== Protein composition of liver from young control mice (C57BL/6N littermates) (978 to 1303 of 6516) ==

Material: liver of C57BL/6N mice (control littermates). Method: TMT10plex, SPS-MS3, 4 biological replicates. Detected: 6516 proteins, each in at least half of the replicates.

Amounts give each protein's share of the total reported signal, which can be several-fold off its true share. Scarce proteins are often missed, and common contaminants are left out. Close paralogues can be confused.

978. Deubiquitinating protein VCPIP1 (Vcpip1); 220 ppm
979. U2 small nuclear ribonucleoprotein A' (Snrpa1); 220 ppm
980. Sorbin and SH3 domain containing 1 (Sorbs1); 220 ppm
981. Nuclear pore complex protein Nup50 (Nup50); 220 ppm
982. Calcium-binding protein 39 (Cab39); 220 ppm
983. DnaJ homolog subfamily A member 2 (Dnaja2); 220 ppm
984. Enoyl-CoA hydratase domain-containing protein 2, mitochondrial (Echdc2); 220 ppm
985. U4/U6 small nuclear ribonucleoprotein Prp31 (Prpf31); 220 ppm
986. Palmdelphin (Palmd); 220 ppm
987. Ras-related protein Rab-8A (Rab8a); 220 ppm
988. Small ribosomal subunit protein uS9m (Mrps9); 220 ppm
989. Host cell factor 1 (Hcfc1); 220 ppm
990. Spliceosome RNA helicase Ddx39b (Ddx39b); 220 ppm
991. Heterogeneous nuclear ribonucleoprotein Q (Hnrnpr); 220 ppm
992. Phospholipase A-2-activating protein (Plaa); 220 ppm
993. Phosphatidylinositol-binding clathrin assembly protein (Picalm); 220 ppm
994. Signal recognition particle 14 kDa protein (Srp14); 220 ppm
995. CDK5 regulatory subunit-associated protein 3 (Cdk5rap3); 220 ppm
996. Non-selective voltage-gated ion channel VDAC2 (Vdac2); 220 ppm
997. Cathepsin B (Ctsb); 220 ppm
998. Porphobilinogen deaminase (Hmbs); 220 ppm
999. Lysine--tRNA ligase (Kars1); 220 ppm
1000. Stabilin-2 (Stab2); 220 ppm
1001. Ras GTPase-activating protein-binding protein 2 (G3bp2); 220 ppm
1002. Adenylosuccinate synthetase isozyme 1 (Adss1); 220 ppm
1003. Small ribosomal subunit protein eS21 (Rps21); 220 ppm
1004. E3 UFM1-protein ligase 1 (Ufl1); 220 ppm
1005. Eukaryotic translation initiation factor 2 subunit 1 (Eif2s1); 220 ppm
1006. E3 ubiquitin-protein ligase HUWE1 (Huwe1); 220 ppm
1007. Endophilin-A2 (Sh3gl1); 220 ppm
1008. Enoyl-CoA delta isomerase 2 (Eci2); 220 ppm
1009. Stomatin-like protein 2, mitochondrial (Stoml2); 220 ppm
1010. Calcyclin-binding protein (Cacybp); 220 ppm
1011. Transducin beta-like protein 2 (Tbl2); 220 ppm
1012. Rab GTPase-binding effector protein 2 (Rabep2); 220 ppm
1013. Ras association (RalGDS/AF-6) and pleckstrin homology domains 1 (Raph1); 220 ppm
1014. Coronin-7 (Coro7); 220 ppm
1015. Putative RNA-binding protein Luc7-like 2 (Luc7l2); 220 ppm
1016. GMP synthase [glutamine-hydrolyzing] (Gmps); 210 ppm
1017. Histone deacetylase complex subunit SAP18 (Sap18); 210 ppm
1018. C-type lectin domain family 4 member F (Clec4f); 210 ppm
1019. Tripeptidyl-peptidase 2 (Tpp2); 210 ppm
1020. CCA tRNA nucleotidyltransferase 1, mitochondrial (Trnt1); 210 ppm
1021. Protein phosphatase 1A (Ppm1a); 210 ppm
1022. CD166 antigen (Alcam); 210 ppm
1023. DNA replication licensing factor MCM3 (Mcm3); 210 ppm
1024. Glycine--tRNA ligase (Gars1); 210 ppm
1025. Pyrethroid hydrolase Ces2a (Ces2a); 210 ppm
1026. Carboxylesterase 1C (Ces1c); 210 ppm
1027. Fibrinogen gamma chain (Fgg); 210 ppm
1028. FYVE and coiled-coil domain-containing protein 1 (Fyco1); 210 ppm
1029. Eukaryotic translation initiation factor 4 gamma 2 (Eif4g2); 210 ppm
1030. Ubiquinone biosynthesis protein COQ9, mitochondrial (Coq9); 210 ppm
1031. Aldehyde oxidase 3 (Aox3); 210 ppm
1032. Acyl-CoA synthetase short-chain family member 3, mitochondrial (Acss3); 210 ppm
1033. Lysophosphatidic acid phosphatase type 6 (Acp6); 210 ppm
1034. Ubiquilin-1 (Ubqln1); 210 ppm
1035. Small ribosomal subunit protein mS27 (Mrps27); 210 ppm
1036. NADH dehydrogenase [ubiquinone] 1 alpha subcomplex subunit 9, mitochondrial (Ndufa9); 210 ppm
1037. 55 kDa erythrocyte membrane protein (Mpp1); 210 ppm
1038. E3 ubiquitin-protein ligase RNF213 (Rnf213); 210 ppm
1039. Bifunctional phosphoribosylaminoimidazole carboxylase/phosphoribosylaminoimidazole succinocarboxamide synthetase (Paics); 210 ppm
1040. Phosphatidylinositol transfer protein alpha isoform (Pitpna); 210 ppm
1041. Collagen alpha-2(VI) chain (Col6a2); 210 ppm
1042. Pyridoxine-5'-phosphate oxidase (Pnpo); 210 ppm
1043. Sepiapterin reductase (Spr); 210 ppm
1044. AP-1 complex subunit beta-1 (Ap1b1); 210 ppm
1045. Puromycin-sensitive aminopeptidase (Npepps); 210 ppm
1046. Protein DDI1 homolog 2 (Ddi2); 210 ppm
1047. Xanthine dehydrogenase/oxidase (Xdh); 210 ppm
1048. Aldo-keto reductase family 1 member C13 (Akr1c13); 210 ppm
1049. Thymosin beta-4 (Tmsb4x); 210 ppm
1050. NADH dehydrogenase [ubiquinone] 1 beta subcomplex subunit 10 (Ndufb10); 210 ppm
1051. Transcriptional activator protein Pur-alpha (Pura); 210 ppm
1052. Mannose-binding protein C (Mbl2); 210 ppm
1053. N-alpha-acetyltransferase 50 (Naa50); 200 ppm
1054. Transcription elongation factor SPT5 (Supt5h); 200 ppm
1055. U4/U6 small nuclear ribonucleoprotein Prp3 (Prpf3); 200 ppm
1056. Protein NipSnap homolog 1 (Nipsnap1); 200 ppm
1057. N-alpha-acetyltransferase 15, NatA auxiliary subunit (Naa15); 200 ppm
1058. Estradiol 17-beta-dehydrogenase 2 (Hsd17b2); 200 ppm
1059. Selenide, water dikinase 2 (Sephs2); 200 ppm
1060. Hematopoietic lineage cell-specific protein (Hcls1); 200 ppm
1061. Mitochondrial inner membrane m-AAA protease component AFG3L2 (Afg3l2); 200 ppm
1062. X-ray repair cross-complementing protein 6 (Xrcc6); 200 ppm
1063. Cysteine desulfurase (Nfs1); 200 ppm
1064. SUMO-conjugating enzyme UBC9 (Ube2i); 200 ppm
1065. LIM domain only 7 (Lmo7); 200 ppm
1066. Lamina-associated polypeptide 2, isoforms alpha/zeta (Tmpo); 200 ppm
1067. Phenylalanine--tRNA ligase beta subunit (Farsb); 200 ppm
1068. Glycine N-methyltransferase (Gnmt); 200 ppm
1069. Probable ATP-dependent RNA helicase DDX23 (Ddx23); 200 ppm
1070. Flavin-containing monooxygenase 1 (Fmo1); 200 ppm
1071. Small ribosomal subunit protein eS27 (Rps27); 200 ppm
1072. Cytochrome b-c1 complex subunit Rieske, mitochondrial (Uqcrfs1); 200 ppm
1073. Cytoskeleton-associated protein 5 (Ckap5); 200 ppm
1074. NADH dehydrogenase [ubiquinone] 1 alpha subcomplex subunit 10, mitochondrial (Ndufa10); 200 ppm
1075. Protein kinase C and casein kinase substrate in neurons protein 2 (Pacsin2); 200 ppm
1076. Paxillin (Pxn); 200 ppm
1077. Isocitrate dehydrogenase (Idh3b); 200 ppm
1078. Large ribosomal subunit protein eL34 (Rpl34); 200 ppm
1079. Reticulocalbin-1 (Rcn1); 200 ppm
1080. Cytoplasmic protein NCK2 (Nck2); 200 ppm
1081. Tropomodulin-3 (Tmod3); 200 ppm
1082. Vesicle-associated membrane protein-associated protein A (Vapa); 200 ppm
1083. Protocadherin 1 (Pcdh1); 200 ppm
1084. Proteasome activator complex subunit 2 (Psme2); 200 ppm
1085. Eukaryotic translation initiation factor 3 subunit J-A (Eif3j1/Eif3j2); 200 ppm
1086. Non-histone chromosomal protein HMG-17 (Hmgn2); 200 ppm
1087. Tyrosine-protein phosphatase non-receptor type 6 (Ptpn6); 200 ppm
1088. RNA-binding protein with serine-rich domain 1 (Rnps1); 200 ppm
1089. TFG protein (Tfg); 200 ppm
1090. Dihydropyrimidinase-related protein 3 (Dpysl3); 200 ppm
1091. Glycine N-acyltransferase (Glyat); 200 ppm
1092. PAT complex subunit CCDC47 (Ccdc47); 200 ppm
1093. Transferrin receptor protein 1 (Tfrc); 200 ppm
1094. Ribonuclease inhibitor (Rnh1); 200 ppm
1095. FK506-binding protein 15 (Fkbp15); 190 ppm
1096. Methylglutaconyl-CoA hydratase, mitochondrial (Auh); 190 ppm
1097. Large ribosomal subunit protein mL41 (Mrpl41); 190 ppm
1098. Small ribosomal subunit protein mS31 (Mrps31); 190 ppm
1099. E3 ubiquitin-protein ligase DTX3L (Dtx3l); 190 ppm
1100. Poly(rC) binding protein 2 (Pcbp2); 190 ppm
1101. Signal transducer and activator of transcription 3 (Stat3); 190 ppm
1102. Dolichyl-diphosphooligosaccharide--protein glycosyltransferase subunit 2 (Rpn2); 190 ppm
1103. Protein phosphatase 1 regulatory subunit 21 (Ppp1r21); 190 ppm
1104. Spartin (Spart); 190 ppm
1105. 26S proteasome non-ATPase regulatory subunit 7 (Psmd7); 190 ppm
1106. Cullin-associated NEDD8-dissociated protein 1 (Cand1); 190 ppm
1107. Tyrosine-protein phosphatase non-receptor type 23 (Ptpn23); 190 ppm
1108. Adapter Sh3bgrl (Sh3bgrl); 190 ppm
1109. Tubulin beta-5 chain (Tubb5); 190 ppm
1110. Peroxisomal biogenesis factor 19 (Pex19); 190 ppm
1111. Cofilin-2 (Cfl2); 190 ppm
1112. Intermembrane lipid transfer protein VPS13C (Vps13c); 190 ppm
1113. Adenylate kinase 4, mitochondrial (Ak4); 190 ppm
1114. Sister chromatid cohesion protein PDS5 homolog B (Pds5b); 190 ppm
1115. Ubiquitin-ribosomal protein eS31 fusion protein (Rps27a); 190 ppm
1116. Cytochrome c1, heme protein, mitochondrial (Cyc1); 190 ppm
1117. Double-stranded RNA-binding protein Staufen homolog 1 (Stau1); 190 ppm
1118. Large ribosomal subunit protein bL33m (Mrpl33); 190 ppm
1119. Ethanolamine-phosphate cytidylyltransferase (Pcyt2); 190 ppm
1120. BAG family molecular chaperone regulator 3 (Bag3); 190 ppm
1121. rRNA 2'-O-methyltransferase fibrillarin (Fbl); 190 ppm
1122. SH2/SH3 adapter protein Nck1 (Nck1); 190 ppm
1123. COP9 signalosome complex subunit 2 (Cops2); 190 ppm
1124. Insulin-degrading enzyme (Ide); 190 ppm
1125. NADH dehydrogenase [ubiquinone] 1 alpha subcomplex assembly factor 2 (Ndufaf2); 190 ppm
1126. Hydroxyproline dehydrogenase (Prodh2); 190 ppm
1127. Peroxiredoxin-like 2A (Prxl2a); 190 ppm
1128. Mitochondrial import inner membrane translocase subunit TIM14 (Dnajc19); 190 ppm
1129. GRIP1-associated protein 1 (Gripap1); 190 ppm
1130. L-serine dehydratase/L-threonine deaminase (Sds); 190 ppm
1131. YLP motif-containing protein 1 (Ylpm1); 190 ppm
1132. Cytoplasmic dynein 1 light intermediate chain 1 (Dync1li1); 190 ppm
1133. Inhibitor of carbonic anhydrase (Inhca); 190 ppm
1134. Methylcrotonoyl-CoA carboxylase beta chain, mitochondrial (Mccc2); 190 ppm
1135. Actin-related protein 2/3 complex subunit 2 (Arpc2); 190 ppm
1136. Flavin reductase (NADPH) (Blvrb); 190 ppm
1137. Creatine kinase B-type (Ckb); 190 ppm
1138. Signal transducer and activator of transcription 1 (Stat1); 190 ppm
1139. Destrin (Dstn); 190 ppm
1140. Microtubule-associated protein RP/EB family member 1 (Mapre1); 190 ppm
1141. Serpin B6 (Serpinb6); 190 ppm
1142. Myelin expression factor 2 (Myef2); 190 ppm
1143. Beta-hexosaminidase subunit beta (Hexb); 190 ppm
1144. SUMO-activating enzyme subunit 1 (Sae1); 190 ppm
1145. E3 ubiquitin-protein ligase RNF114 (Rnf114); 190 ppm
1146. Na(+)/H(+) exchange regulatory cofactor NHE-RF2 (Nherf2); 190 ppm
1147. Protein phosphatase 1B (Ppm1b); 190 ppm
1148. Tether containing UBX domain for GLUT4 (Aspscr1); 190 ppm
1149. MARCKS-related protein (Marcksl1); 190 ppm
1150. Ig gamma-1 chain C region secreted form (Ighg1); 180 ppm
1151. Small ribosomal subunit protein mS34 (Mrps34); 180 ppm
1152. Hemoglobin subunit beta-1 (Hbb-b1); 180 ppm
1153. GRIP and coiled-coil domain-containing protein 1 (Gcc1); 180 ppm
1154. NAD kinase 2, mitochondrial (Nadk2); 180 ppm
1155. Calpastatin (Cast); 180 ppm
1156. Proliferation marker protein Ki-67 (Mki67); 180 ppm
1157. Palladin (Palld); 180 ppm
1158. Sarcolemmal membrane-associated protein (Slmap); 180 ppm
1159. Unconventional myosin-Ic (Myo1c); 180 ppm
1160. FMR1-interacting protein NUFIP2 (Nufip2); 180 ppm
1161. Kinesin-like protein KIF1C (Kif1c); 180 ppm
1162. 26S proteasome non-ATPase regulatory subunit 4 (Psmd4); 180 ppm
1163. Casein kinase II subunit alpha (Csnk2a1); 180 ppm
1164. Mitochondrial pyruvate carrier 2 (Mpc2); 180 ppm
1165. RNA-binding protein 39 (Rbm39); 180 ppm
1166. ATP synthase F(1) complex subunit delta, mitochondrial (Atp5f1d); 180 ppm
1167. Heat shock protein 105 kDa (Hsph1); 180 ppm
1168. Thiopurine S-methyltransferase (Tpmt); 180 ppm
1169. 6-phosphogluconolactonase (Pgls); 180 ppm
1170. Caveolae-associated protein 2 (Cavin2); 180 ppm
1171. GrpE protein homolog 1, mitochondrial (Grpel1); 180 ppm
1172. Rho-associated protein kinase 2 (Rock2); 180 ppm
1173. ATP-binding cassette sub-family D member 2 (Abcd2); 180 ppm
1174. Large ribosomal subunit protein eL14 (Rpl14); 180 ppm
1175. Acyl-CoA dehydrogenase family member 11 (Acad11); 180 ppm
1176. DNA-directed RNA polymerase II subunit RPB1 (Polr2a); 180 ppm
1177. Selenocysteine lyase (Scly); 180 ppm
1178. Pyruvate dehydrogenase protein X component, mitochondrial (Pdhx); 180 ppm
1179. F-actin-capping protein subunit alpha-2 (Capza2); 180 ppm
1180. Eukaryotic translation initiation factor 5 (Eif5); 180 ppm
1181. Aldehyde dehydrogenase 1A1 (Aldh1a1); 180 ppm
1182. FACT complex subunit SPT16 (Supt16h); 180 ppm
1183. Coiled-coil domain-containing protein 22 (Ccdc22); 180 ppm
1184. Small ribosomal subunit protein uS7 (Rps5); 180 ppm
1185. Ubiquitin carboxyl-terminal hydrolase 47 (Usp47); 180 ppm
1186. Adenine phosphoribosyltransferase (Aprt); 180 ppm
1187. Peptidyl-prolyl cis-trans isomerase FKBP3 (Fkbp3); 180 ppm
1188. Hepatic sodium/bile acid cotransporter (Slc10a1); 180 ppm
1189. Ornithine aminotransferase, mitochondrial (Oat); 180 ppm
1190. Acireductone dioxygenase (Adi1); 180 ppm
1191. Protein DEK (Dek); 180 ppm
1192. Large ribosomal subunit protein uL1m (Mrpl1); 180 ppm
1193. Alanine--glyoxylate aminotransferase (Agxt); 180 ppm
1194. Protein numb homolog (Numb); 180 ppm
1195. Septin-11 (Septin11); 180 ppm
1196. Protein-L-isoaspartate(D-aspartate) O-methyltransferase (Pcmt1); 180 ppm
1197. Protein phosphatase inhibitor 2 (Ppp1r2); 180 ppm
1198. Glycogen [starch] synthase, liver (Gys2); 180 ppm
1199. E3 ubiquitin-protein ligase TRIP12 (Trip12); 180 ppm
1200. Fermitin family homolog 2 (Fermt2); 180 ppm
1201. Isoleucine--tRNA ligase, cytoplasmic (Iars1); 180 ppm
1202. Pyridoxal kinase (Pdxk); 180 ppm
1203. Small ribosomal subunit protein uS14 (Rps29); 180 ppm
1204. Lysosome-associated membrane glycoprotein 2 (Lamp2); 180 ppm
1205. Sorting nexin-1 (Snx1); 180 ppm
1206. Poly(rC)-binding protein 1 (Pcbp1); 180 ppm
1207. Density-regulated protein (Denr); 180 ppm
1208. Spliceosome associated factor 3, U4/U6 recycling protein (Sart3); 180 ppm
1209. Prenylcysteine oxidase 1 (Pcyox1); 180 ppm
1210. Very-long-chain enoyl-CoA reductase (Tecr); 180 ppm
1211. Aminopeptidase N (Anpep); 180 ppm
1212. Nucleolar protein 58 (Nop58); 180 ppm
1213. 28 kDa heat- and acid-stable phosphoprotein (Pdap1); 180 ppm
1214. Protein lin-7 homolog A (Lin7a); 180 ppm
1215. Small ribosomal subunit protein eS28 (Rps28); 180 ppm
1216. NADH dehydrogenase [ubiquinone] iron-sulfur protein 5 (Ndufs5); 180 ppm
1217. Heat shock 70 kDa protein 1A (Hspa1a/Hspa1b); 180 ppm
1218. Protein Noxp20 (Fam114a1); 180 ppm
1219. Ankyrin repeat domain-containing protein 17 (Ankrd17); 170 ppm
1220. SWI/SNF-related matrix-associated actin-dependent regulator of chromatin subfamily A member 4 (Smarca4); 170 ppm
1221. AP-2 complex subunit alpha-2 (Ap2a2); 170 ppm
1222. Rab GDP dissociation inhibitor alpha (Gdi1); 170 ppm
1223. NADH:ubiquinone oxidoreductase core subunit V3 (Ndufv3); 170 ppm
1224. Citramalyl-CoA lyase, mitochondrial (Clybl); 170 ppm
1225. Acylphosphatase-1 (Acyp1); 170 ppm
1226. Protein RUFY3 (Rufy3); 170 ppm
1227. Epidermal growth factor receptor substrate 15-like 1 (Eps15l1); 170 ppm
1228. ATP synthase F(0) complex subunit e, mitochondrial (Atp5me); 170 ppm
1229. Nuclear pore complex protein Nup98-Nup96 (Nup98); 170 ppm
1230. Pre-mRNA-processing-splicing factor 8 (Prpf8); 170 ppm
1231. Methionine--tRNA ligase, cytoplasmic (Mars1); 170 ppm
1232. NADH dehydrogenase [ubiquinone] 1 alpha subcomplex subunit 12 (Ndufa12); 170 ppm
1233. glutathione transferase (Gm20441); 170 ppm
1234. V-type proton ATPase subunit B, brain isoform (Atp6v1b2); 170 ppm
1235. Cystatin-B (Cstb); 170 ppm
1236. Ras-related protein Rab-7a (Rab7a); 170 ppm
1237. Plastin-1 (Pls1); 170 ppm
1238. Rab GTPase-binding effector protein 1 (Rabep1); 170 ppm
1239. Desmoglein-2 (Dsg2); 170 ppm
1240. Intersectin-2 (Itsn2); 170 ppm
1241. Alpha-2-antiplasmin (Serpinf2); 170 ppm
1242. Cullin-4A (Cul4a); 170 ppm
1243. 4-aminobutyrate aminotransferase, mitochondrial (Abat); 170 ppm
1244. Enoyl-[acyl-carrier-protein] reductase, mitochondrial (Mecr); 170 ppm
1245. High mobility group nucleosome-binding domain-containing protein 5 (Hmgn5); 170 ppm
1246. Inorganic pyrophosphatase 2, mitochondrial (Ppa2); 170 ppm
1247. Tumor protein D52 (Tpd52); 170 ppm
1248. Eukaryotic translation initiation factor 3 subunit D (Eif3d); 170 ppm
1249. Transcription factor BTF3 (Btf3); 170 ppm
1250. Large ribosomal subunit protein uL3m (Mrpl3); 170 ppm
1251. Uroporphyrinogen decarboxylase (Urod); 170 ppm
1252. Peptidyl-prolyl cis-trans isomerase FKBP2 (Fkbp2); 170 ppm
1253. 2-Hydroxyacid oxidase 2 (Hao2); 170 ppm
1254. LRP chaperone MESD (Mesd); 170 ppm
1255. Translational activator of cytochrome c oxidase 1 (Taco1); 170 ppm
1256. Charged multivesicular body protein 3 (Chmp3); 170 ppm
1257. Proteasome subunit beta type-7 (Psmb7); 170 ppm
1258. Iodotyrosine deiodinase 1 (Iyd); 170 ppm
1259. Reticulocalbin-3 (Rcn3); 170 ppm
1260. Septin-2 (Septin2); 170 ppm
1261. Interferon-activable protein 204 (Ifi204); 170 ppm
1262. Glycerate kinase (Glyctk); 170 ppm
1263. Protein HTATIP2 (Htatip2); 170 ppm
1264. E3 ubiquitin/ISG15 ligase TRIM25 (Trim25); 170 ppm
1265. Transcriptional regulator ATRX (Atrx); 170 ppm
1266. Partitioning defective 3 homolog (Pard3); 170 ppm
1267. Sulfotransferase 1C2 (Sult1c2); 170 ppm
1268. Histone H1.4 (H1-4); 170 ppm
1269. WW domain-binding protein 11 (Wbp11); 170 ppm
1270. Serine protease inhibitor A3N (Serpina3n); 170 ppm
1271. Signal recognition particle subunit SRP68 (Srp68); 170 ppm
1272. S-adenosylhomocysteine hydrolase-like protein 1 (Ahcyl1); 170 ppm
1273. ER membrane protein complex subunit 2 (Emc2); 170 ppm
1274. Guanylate-binding protein 9 (Gbp9); 170 ppm
1275. DIS3-like exonuclease 2 (Dis3l2); 170 ppm
1276. Platelet-activating factor acetylhydrolase IB subunit beta (Pafah1b1); 170 ppm
1277. E3 ubiquitin-protein ligase RBBP6 (Rbbp6); 170 ppm
1278. Ezrin (Ezr); 170 ppm
1279. Beta-hexosaminidase subunit alpha (Hexa); 160 ppm
1280. Murinoglobulin-1 (Mug1); 160 ppm
1281. Pre-mRNA-processing factor 6 (Prpf6); 160 ppm
1282. Cytochrome P450 1A2 (Cyp1a2); 160 ppm
1283. Malonate--CoA ligase ACSF3, mitochondrial (Acsf3); 160 ppm
1284. Endoplasmic reticulum resident protein 44 (Erp44); 160 ppm
1285. Regulation of nuclear pre-mRNA domain-containing protein 1B (Rprd1b); 160 ppm
1286. Proliferating cell nuclear antigen (Pcna); 160 ppm
1287. Ig gamma-2A chain C region secreted form (Ighg2c); 160 ppm
1288. Thymidine phosphorylase (Tymp); 160 ppm
1289. Heterogeneous nuclear ribonucleoprotein H (Hnrnph1); 160 ppm
1290. Large ribosomal subunit protein mL44 (Mrpl44); 160 ppm
1291. Bile acid-CoA:amino acid N-acyltransferase (Baat); 160 ppm
1292. Eukaryotic initiation factor 4A-II (Eif4a2); 160 ppm
1293. KH domain-containing, RNA-binding, signal transduction-associated protein 1 (Khdrbs1); 160 ppm
1294. Zinc finger RNA-binding protein (Zfr); 160 ppm
1295. Coiled-coil domain-containing protein 124 (Ccdc124); 160 ppm
1296. Isochorismatase domain-containing protein 1 (Isoc1); 160 ppm
1297. Annexin A11 (Anxa11); 160 ppm
1298. Luc7-like protein 3 (Luc7l3); 160 ppm
1299. Large ribosomal subunit protein mL39 (Mrpl39); 160 ppm
1300. Ribosomal L1 domain-containing protein 1 (Rsl1d1); 160 ppm
1301. Charged multivesicular body protein 4b (Chmp4b); 160 ppm
1302. Nicotinate-nucleotide pyrophosphorylase [carboxylating] (Qprt); 160 ppm
1303. ATP-dependent 6-phosphofructokinase, liver type (Pfkl); 160 ppm